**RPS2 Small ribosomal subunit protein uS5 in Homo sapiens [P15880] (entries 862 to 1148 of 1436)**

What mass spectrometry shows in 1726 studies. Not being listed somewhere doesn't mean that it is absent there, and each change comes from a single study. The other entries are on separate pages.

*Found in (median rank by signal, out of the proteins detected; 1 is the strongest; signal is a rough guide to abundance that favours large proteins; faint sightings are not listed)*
- urothelial tumor cells: no. 980 of 3700 (1 study)
- iris: no. 860 of 2800 (1 study)
- frontal cortex: no. 960 of 3500 (6 studies, 580 to 2400)
- left atrium: no. 1200 of 5300 (1 study)
- follicular fluid: no. 510 of 980 (1 study)
- hippocampus: no. 1100 of 4100 (4 studies, 940 to 2500)
- alveoli: no. 630 of 1400 (1 study)
- left ventricle: no. 1200 of 5000 (5 studies, 660 to 1600)
- premotor cortex: no. 1100 of 3700 (1 study)
- dental pulp: no. 520 of 870 (1 study)
- cerebellar cortex: no. 590 of 1100 (2 studies, 250 to 940)
- gingival crevicular fluid (Homo sapiens with microbial community): no. 880 of 2500 (1 study)
- ocular surface: no. 710 of 1600 (1 study)
- parietal cortex: no. 1100 of 3700 (1 study)
- occipital cortex: no. 1100 of 3800 (1 study)
- semen: no. 760 of 1800 (1 study)
- muscle-tendon tissue: no. 1000 of 3000 (1 study)
- substantia nigra: no. 1300 of 5000 (2 studies, 720 to 1900)
- ileal surface epithelium: no. 620 of 1100 (1 study)
- right atrium: no. 1400 of 5200 (2 studies, 1100 to 1700)
- thrombus: no. 930 of 2300 (1 study)
- HEK293T cells (Homo sapiens with Human immunodeficiency virus 1): no. 550 of 800 (1 study)
- femoral artery: no. 1200 of 3600 (1 study)
- occipital artery: no. 1300 of 4200 (1 study)
- aortic valve: no. 1300 of 3800 (1 study)
- dermal interstitial fluid: no. 770 of 1300 (1 study)
- Hs68 cells: no. 730 of 1200 (1 study)
- nasal secretions: no. 820 of 1400 (1 study)
- dorsolateral prefrontal cortex: no. 1200 of 2800 (1 study)
- prefrontal cortex: no. 890 of 1600 (3 studies, 670 to 1200)
- motor cortex: no. 1200 of 3000 (1 study)
- drain fluid: no. 880 of 1500 (1 study)
- mammary epithelial and breast cancer cell lines: no. 1500 of 4300 (1 study)
- skeletal muscle fibers: no. 1100 of 2100 (6 studies, 750 to 1300)
- hepatocyte-like cells: no. 1400 of 3300 (1 study)
- lymph node perfusate: no. 930 of 1500 (1 study)
- adrenal medulla: no. 1200 of 2400 (1 study)
- amygdala: no. 1100 of 1700 (1 study)
- HBLAK cells: no. 1300 of 2400 (1 study)
- bile: no. 1300 of 2000 (2 studies, 1200 to 1400)
- perirhinal cortex: no. 2200 of 4900 (1 study)
- entorhinal cortex: no. 2300 of 4800 (1 study)
- blood platelets: no. 2300 of 4100 (1 study)
- CA1 region of hippocampus: no. 3500 of 5300 (1 study)

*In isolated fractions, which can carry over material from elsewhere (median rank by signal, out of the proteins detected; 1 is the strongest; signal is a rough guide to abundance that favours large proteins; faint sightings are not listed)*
- HEK293 cells, polysome fractions 9-10: no. 11 of 2900 (1 study)
- KU812 cells, RNA-binding proteome: no. 8 of 1400 (1 study)
- HEK293 cells, polysome fractions 11-20: no. 11 of 2300 (1 study)
- virions (Zaire ebolavirus with Homo sapiens): no. 28 of 3300 (1 study)
- RT4 cells, amyloid fraction: no. 19 of 1300 (1 study)
- HEK293 cells, exported nanoparticle-condensate complexes: no. 30 of 2500 (1 study)
- L363 cells, cell surface: no. 33 of 3000 (1 study)
- EBV B lymphoblastoid cells, cell surface: no. 32 of 2700 (1 study)
- engineered vascular tissue, ECM-enriched extract (guanidine): no. 57 of 7800 (1 study)
- ARH-77 cells, cell surface: no. 34 of 2500 (1 study)
- HT-1197 cells, amyloid fraction: no. 28 of 1500 (1 study)
- K562 cells, extracellular vesicles: no. 31 of 1700 (2 studies, 17 to 45)
- AMO-1 cells, cell surface: no. 40 of 2600 (3 studies, 39 to 110)
- KOPN-8 cells, cell surface: no. 38 of 2100 (1 study)
- BEL-1 cells, cell surface: no. 40 of 2300 (1 study)
- RS4;11 cells, cell surface: no. 43 of 2600 (1 study)
- MM.1S cells, cell surface: no. 48 of 2900 (1 study)
- HEK293F cells, sucrose cushion pellet: no. 41 of 2000 (1 study)
- RPMI 8226 cells, cell surface: no. 50 of 2900 (2 studies, 36 to 64)
- HEK293T cells, extracellular vesicles: no. 45 of 2300 (4 studies, 40 to 130)
- melanoma cells, 40S ribosomal subunits: no. 20 of 460 (1 study)
- AC16 cells, extracellular vesicles: no. 43 of 2000 (1 study)
- SK-BR-3 cells, membranes: no. 49 of 2500 (1 study)
- fibroblasts, ribosomes: no. 20 of 400 (1 study)
- REH cells, cell surface: no. 48 of 2300 (1 study)
- IMR-90 cells, insoluble fraction: no. 86 of 7300 (1 study)
- SH-SY5Y cells, cell surface: no. 50 of 2300 (1 study)
- SW1353 cells, ribosomes: no. 20 of 360 (1 study)
- HEK293T cells, microsomes: no. 86 of 6400 (1 study)
- U2OS cells, microtubule-enriched residue: no. 58 of 2800 (1 study)
- MOLM-14 cells, extracellular vesicles: no. 59 of 2800 (1 study)
- kidney organoids, extracellular matrix: no. 66 of 3500 (1 study)
- fibroblasts, organelles (Homo sapiens with Murine respirovirus): no. 97 of 6700 (1 study)
- fibroblasts, organelles: no. 98 of 6700 (1 study)
- PNT2 cells, membranes: no. 66 of 3000 (1 study)
- AGS cells, extracellular vesicles (Homo sapiens with Helicobacter pylori): no. 48 of 1600 (1 study)
- NGP cells, plasma membrane: no. 91 of 5500 (1 study)
- CD138+ myeloma plasma cells, cell surface: no. 28 of 510 (1 study)
- BV-173 cells, cell surface: no. 62 of 2500 (1 study)
- rhabdomyosarcoma cells, membranes: no. 83 of 4500 (1 study)
- metastatic melanoma tissue, extracellular vesicles: no. 98 of 6000 (1 study)
- fetal cortex cerebroids, soluble ECM fraction: no. 68 of 2800 (1 study)
- HEK293 cells, Sarkosyl-soluble fraction: no. 75 of 3300 (1 study)
- MIA PaCa-2 cells, membranes: no. 63 of 2300 (1 study)
- AGS cells, extracellular vesicles: no. 50 of 1400 (1 study)
- 16HBE14o- cells, extracellular vesicles: no. 39 of 830 (1 study)
- NCI-H358 tumoroids, extracellular matrix extract: no. 70 of 2500 (1 study)
- HEK293 cells, cytosol: no. 68 of 2200 (2 studies, 61 to 76)
- BLaER1 cells, chromatin: no. 100 of 4800 (1 study)
- foreskin fibroblasts, cytoplasm: no. 120 of 5900 (1 study)
- iPSC-derived cardiac fibroblast matrix, decellularized extracellular matrix: no. 120 of 5700 (1 study)
- OMM2.5 cells, extracellular vesicles: no. 64 of 1600 (1 study)
- BxPC-3 cells, extracellular vesicles: no. 97 of 3600 (2 studies, 42 to 150)
- monocyte-derived macrophages, cell surface: no. 49 of 890 (1 study)
- TOM-1 cells, cell surface: no. 80 of 2300 (1 study)
- MDS-L cells, nucleus: no. 86 of 2400 (1 study)
- engineered vascular tissue, soluble extract: no. 160 of 8100 (1 study)
- SEM cells, cell surface: no. 87 of 2400 (1 study)
- C-33 A cells, cytoplasm: no. 86 of 2300 (1 study)
- SUP-B15 cells, cell surface: no. 87 of 2300 (1 study)
- mammary epithelial cells, ribosomes: no. 55 of 880 (1 study)
- HEK293T cells, virus-like particles: no. 23 of 150 (1 study)
- HEK293F cells, cytoplasm: no. 140 of 5700 (1 study)
- trophectoderm stem cells, nanovesicles: no. 85 of 2100 (1 study)
- BEAS-2B cells, cytoplasm: no. 120 of 3800 (1 study)
- 16HBE14o- cells, microvesicles: no. 120 of 3800 (1 study)
- T128 cells, cell surface: no. 110 of 2800 (1 study)
- endothelial cells, extracellular vesicles: no. 69 of 1100 (1 study)
- umbilical vein endothelial cells, mitochondria (Homo sapiens with Acinetobacter baumannii): no. 110 of 2600 (1 study)
- Expi293F cells, ribosomes: no. 43 of 410 (1 study)
- 16HBE14o- cells, microvesicles (Homo sapiens with Mycobacteroides abscessus): no. 140 of 4500 (1 study)
- HEK293F cells, microsomes: no. 130 of 3500 (1 study)
- Huh7 cells, polysomes (Homo sapiens with Dengue virus): no. 67 of 880 (1 study)
- LAPC-4 cells, extracellular vesicles: no. 170 of 5600 (1 study)
- kidney organoids, cellular fraction: no. 150 of 4100 (1 study)
- KE-37 cells, centrosomes: no. 130 of 3000 (1 study)
- MDA-MB-231 cells, cytosol: no. 150 of 4200 (1 study)
- UM-UC-3 cells, extracellular matrix: no. 59 of 650 (1 study)
- Huh7 cells, polysomes (Homo sapiens with Zika virus): no. 72 of 960 (1 study)
- Huh7 cells, polysomes (Homo sapiens with Poliovirus): no. 76 of 990 (1 study)
- apoptotic bodies, extracellular vesicles: no. 120 of 2200 (1 study)
- MT-2 cells, culture medium (Homo sapiens with human T-lymphotropic virus 1): no. 70 of 830 (1 study)
- vascular smooth muscle cells, extracellular vesicles: no. 120 of 2300 (2 studies, 76 to 160)
- OE21 cells, culture medium: no. 86 of 1200 (1 study)
- Huh7 cells, polysomes: no. 79 of 990 (1 study)
- KM12L4a cells, culture medium: no. 130 of 2700 (1 study)
- liver, microsomes: no. 160 of 3800 (1 study)
- HEK293F cells, cytosol: no. 140 of 2900 (1 study)
- iPSC-derived astrocytes, extracellular vesicles (Homo sapiens with JC polyomavirus): no. 160 of 3600 (1 study)
- fetal cortex cerebroids, insoluble extracellular matrix fraction: no. 130 of 2500 (1 study)
- endometrial tumor, extracellular vesicles: no. 82 of 900 (1 study)
- T24 cells, extracellular matrix: no. 82 of 880 (1 study)
- NCCIT cells, membranes: no. 160 of 3400 (1 study)
- COLO 205 cells, extracellular vesicles: no. 130 of 2100 (1 study)
- RPE-1 cells, cell-derived extracellular matrix: no. 100 of 1200 (1 study)
- MCF-7 cells, extracellular vesicles: no. 130 of 2000 (4 studies, 31 to 440)
- SH-SY5Y cells, extracellular neuromelanin-like granules: no. 130 of 1900 (1 study)
- melanoma cells, 60S ribosomal subunits: no. 41 of 200 (1 study)
- MDA-MB-231 cells, extracellular vesicles: no. 130 of 1900 (5 studies, 130 to 440)
- MRC-5 cells, membranes: no. 160 of 2800 (1 study)
- U2OS cells, nucleus: no. 150 of 2300 (2 studies, 140 to 160)
- lung, extracellular vesicles: no. 130 of 1800 (1 study)
- NCI-H358 cells in decellularized lung scaffold, extracellular matrix extract (Homo sapiens with Rattus norvegicus): no. 170 of 3000 (1 study)
- myoblasts, membranes: no. 170 of 3000 (1 study)
- A549 cells, nucleus: no. 120 of 1500 (1 study)
- LoVo cells, extracellular vesicles: no. 140 of 2000 (1 study)
- BJ fibroblasts, protein aggregates: no. 120 of 1500 (1 study)
- HEK293 cells, extracellular vesicles: no. 89 of 770 (1 study)
- myeloma plasma cells, cell surface: no. 150 of 2000 (1 study)
- endothelial cells, soluble fraction: no. 75 of 530 (1 study)
- pancreatic stellate cells, culture medium: no. 150 of 2100 (1 study)
- U937 cells, culture medium: no. 150 of 2100 (1 study)
- HEK293 cells, soluble fraction: no. 220 of 4300 (1 study)
- cerebral cortex, microvessels: no. 260 of 6100 (1 study)
- breast fibroblasts, extracellular vesicles: no. 110 of 1100 (1 study)
- colorectal cancer cell lines, culture medium: no. 220 of 4100 (1 study)
- prostate cancer cells, culture medium: no. 210 of 3600 (2 studies)
- induced pluripotent stem cells, mitochondria-enriched membranes: no. 200 of 3300 (1 study)
- H1299 cells, nuclear inclusions: no. 200 of 3300 (1 study)
- RL95-2 cells, extracellular vesicles: no. 130 of 1400 (1 study)
- HCT116 cells, extracellular vesicles: no. 150 of 1800 (1 study)
- HEK293 cells, nucleoplasm: no. 220 of 3700 (2 studies, 210 to 230)
- KG-1a cells, SMA-resistant membranes: no. 190 of 2700 (1 study)
- trophectoderm stem cells, cell surface: no. 120 of 1000 (1 study)
- Huh7 cells, cytoplasm: no. 280 of 5700 (1 study)
- brain microvascular endothelial cells, extracellular vesicles (Homo sapiens with Escherichia coli): no. 130 of 1200 (1 study)
- lung fibroblasts, extracellular matrix: no. 110 of 850 (1 study)
- Jurkat cells, extracellular vesicles: no. 210 of 3100 (2 studies, 160 to 250)
- umbilical vein endothelial cells, mitochondria: no. 200 of 2900 (1 study)
- HCT116 cells, membranes: no. 210 of 3100 (2 studies, 100 to 320)
- pancreatic cancer cell lines, culture medium: no. 240 of 4100 (1 study)
- Expi293F cells, extracellular vesicles: no. 200 of 2900 (1 study)
- SH-SY5Y cells, plasma membrane: no. 270 of 4600 (1 study)
- PLB-985 cells, extracellular vesicles (Homo sapiens with Aspergillus fumigatus): no. 160 of 1500 (1 study)
- brain microvascular endothelial cells, extracellular vesicles: no. 190 of 2200 (2 studies, 76 to 300)
- melanoma cells, 80S monosomes: no. 64 of 250 (1 study)
- fibroblasts, nucleus: no. 340 of 6600 (1 study)
- MOLM-13 cells, mitochondria: no. 190 of 2100 (1 study)
- fibroblasts, nucleus (Homo sapiens with Murine respirovirus): no. 350 of 6600 (1 study)
- virions (Human betaherpesvirus 5 with Homo sapiens): no. 200 of 2300 (2 studies, 140 to 270)
- SK-OV-3 cells, extracellular vesicles: no. 140 of 1200 (1 study)
- lung, insoluble fraction: no. 160 of 1400 (1 study)
- activated naive B cells, cytoplasm: no. 100 of 560 (1 study)
- SK-N-BE(2)-C cells, plasma membrane: no. 300 of 4900 (1 study)
- HAP1 cells, mitochondria: no. 220 of 2700 (1 study)
- lung cancer cell lines, culture medium: no. 280 of 4100 (1 study)
- A549 cells, cytosol: no. 63 of 210 (1 study)
- Jurkat cells, nucleus: no. 190 of 1900 (1 study)
- adipocytes, extracellular vesicles: no. 130 of 920 (1 study)
- PC-3 cells, extracellular vesicles: no. 260 of 3600 (1 study)
- pancreatic cancer stem cells, culture medium: no. 160 of 1400 (1 study)
- PLB-985 cells, extracellular vesicles: no. 170 of 1500 (1 study)
- pancreatic cancer cells, culture medium: no. 160 of 1300 (1 study)
- MCF-12F cells, mitochondria: no. 210 of 2100 (1 study)
- MDA-MB-231 cells, nucleus: no. 310 of 4600 (1 study)
- cancer-associated fibroblasts, culture medium: no. 300 of 4100 (1 study)
- A3.01 cells, extracellular vesicles: no. 130 of 770 (1 study)
- SiHa cells, cytoplasm: no. 220 of 2200 (1 study)
- natural killer cells, extracellular vesicles: no. 130 of 700 (1 study)
- NLF cells, plasma membrane: no. 320 of 4300 (1 study)
- HPDE6-C7 cells, cell-derived extracellular matrix: no. 120 of 570 (1 study)
- coronary artery endothelial cells, nucleus: no. 170 of 1200 (1 study)
- HEK293T cells, SDS-insoluble fraction: no. 81 of 280 (1 study)
- IGR37 cells, insoluble secretome fraction: no. 100 of 420 (1 study)
- breast cancer bone metastatic cells, Dact1 condensates: no. 160 of 1100 (1 study)
- CD4+ T cells, extracellular vesicles: no. 160 of 1000 (1 study)
- J82 cells, extracellular matrix: no. 100 of 430 (1 study)
- naive pluripotent stem cells, chromatin: no. 380 of 5600 (1 study)
- U2OS cells, mitochondrial membranes: no. 300 of 3600 (1 study)
- KBM-7 cells, chromatin: no. 290 of 3200 (1 study)
- HT-29 cells, extracellular vesicles: no. 250 of 2300 (1 study)
- substantia nigra, neuromelanin granules: no. 220 of 1800 (1 study)
- BxPC-3 cells, extracellular vesicles (Homo sapiens with Rattus norvegicus): no. 160 of 960 (1 study)
- retina, extracellular vesicles: no. 190 of 1300 (1 study)
- iPSC-derived astrocytes, extracellular vesicles: no. 320 of 3600 (1 study)
- trophectoderm stem cells, extracellular vesicles: no. 250 of 2300 (1 study)
- K562 cells, NP-40-soluble fraction: no. 390 of 5400 (1 study)
- MDA-MB-231 cells, mitochondria: no. 240 of 2100 (1 study)
- T47D cells, mitochondria: no. 250 of 2100 (1 study)
- U2OS cells, mitochondria-enriched membranes: no. 340 of 3900 (1 study)
- breast, extracellular matrix: no. 130 of 540 (1 study)
- Jurkat cells, SMA-resistant membranes: no. 220 of 1500 (1 study)
- glioblastoma cells, mitochondria-associated membranes: no. 490 of 7500 (1 study)
- RPE1 cells, DNA-protein cross-links: no. 260 of 2200 (1 study)
- HCT116 cells, cytoplasm: no. 310 of 3000 (2 studies, 120 to 500)
- HEK293T cells, FUS droplets: no. 290 of 2400 (1 study)
- IMR-5 cells, plasma membrane: no. 400 of 4500 (1 study)
- liver, low-speed pellet: no. 360 of 3600 (1 study)
- HL-60 cells, SMA-resistant membranes: no. 220 of 1400 (1 study)
- placental mesenchymal stromal cells, extracellular vesicles: no. 180 of 880 (1 study)
- primary NK cells, extracellular vesicles: no. 250 of 1700 (1 study)
- skin, amyloid fibril extract: no. 260 of 1900 (1 study)
- THP-1 macrophages, lipid droplets: no. 240 of 1600 (1 study)
- NBL-S cells, plasma membrane: no. 420 of 4800 (1 study)
- HEK293F cells, nucleus: no. 440 of 5100 (1 study)
- HIPEC cells, extracellular vesicles (Homo sapiens with Human betaherpesvirus 5): no. 290 of 2300 (1 study)
- HEK293 cells, culture medium: no. 310 of 2500 (1 study)
- HL-60 cells, nucleus: no. 250 of 1600 (2 studies, 240 to 260)
- U2OS cells, SDS-insoluble fraction: no. 200 of 1000 (1 study)
- fibroblasts, mitochondria-enriched membranes: no. 350 of 3100 (1 study)
- HUVEC, extracellular matrix deposit: no. 260 of 1700 (1 study)
- foreskin fibroblasts, nucleus: no. 430 of 4500 (1 study)
- HIPEC cells, extracellular vesicles: no. 300 of 2200 (1 study)
- NCI-H2081 cells, culture medium: no. 240 of 1400 (1 study)
- PANC-1 cells, extracellular vesicles: no. 330 of 2500 (1 study)
- breast adipose tissue, extracellular vesicles: no. 310 of 2300 (1 study)
- SW480 cells, extracellular vesicles: no. 260 of 1600 (2 studies, 180 to 340)
- Man-13 embryonic stem cells, culture medium: no. 320 of 2300 (1 study)
- HCT116 cells, mitochondria: no. 350 of 2700 (1 study)
- T cells, extracellular vesicles: no. 160 of 560 (1 study)
- HEK293T cells, polyG inclusions: no. 150 of 520 (1 study)
- MDA-MB-231 cells, sheddome supernatant: no. 300 of 2100 (1 study)
- cardiac progenitor cells, extracellular vesicles: no. 220 of 1100 (1 study)
- regulatory T cells, extracellular vesicles: no. 200 of 840 (1 study)
- THP-1 macrophages, culture medium: no. 220 of 970 (3 studies, 60 to 350)
- induced pluripotent stem cells, culture medium: no. 280 of 1600 (1 study)
- HEK293 cells, mitochondria: no. 420 of 3400 (5 studies, 300 to 490)
- cancer-associated myofibroblasts, culture medium: no. 230 of 1000 (1 study)
- HEK293 cells, chromatin: no. 480 of 4500 (1 study)
- MEG-01 cells, secretome: no. 350 of 2300 (1 study)
- LNCaP cells, extracellular vesicles: no. 450 of 3800 (1 study)
- HaCaT cells, culture medium: no. 260 of 1300 (1 study)
- NB-EBC1 cells, plasma membrane: no. 520 of 5000 (1 study)
- monocyte-derived macrophages, culture medium: no. 220 of 930 (1 study)
- HCT116 cells, nucleus: no. 410 of 3100 (4 studies, 150 to 590)
- Caco-2 cells, membranes: no. 380 of 2600 (1 study)
- U2OS cells, chromatin: no. 450 of 3600 (2 studies, 400 to 490)
- Kelly cells, plasma membrane: no. 430 of 3400 (1 study)
- MIHA cells, extracellular vesicles: no. 320 of 1800 (1 study)
- C91/PL cells, virions (Homo sapiens with Human T-lymphotropic virus 1): no. 350 of 2100 (1 study)
- MHCC97L cells, extracellular vesicles: no. 290 of 1500 (1 study)
- neuroblastoma tumoroids, culture medium: no. 270 of 1200 (1 study)
- MDA-MB-231 cells, membranes: no. 510 of 4300 (1 study)
- RPE1 cells, chromatin: no. 530 of 4600 (1 study)
- bronchial epithelial cells, mucus: no. 500 of 4000 (1 study)
- A549 cells, early endosomes (Homo sapiens with Influenza A virus): no. 700 of 7400 (1 study)
- DiFi cells, extracellular nanoparticles: no. 290 of 1300 (1 study)
- Caco-2 cells, culture medium: no. 360 of 2000 (1 study)
- angular gyrus, Sarkosyl-soluble fraction: no. 520 of 4000 (1 study)
- MRC-5 cells, extracellular vesicles: no. 240 of 830 (1 study)
- blood plasma, extracellular vesicles: no. 250 of 930 (1 study)
- SU-DHL-5 cells, chromatin: no. 490 of 3400 (1 study)
- HepG2 cells, mitochondria: no. 340 of 1700 (1 study)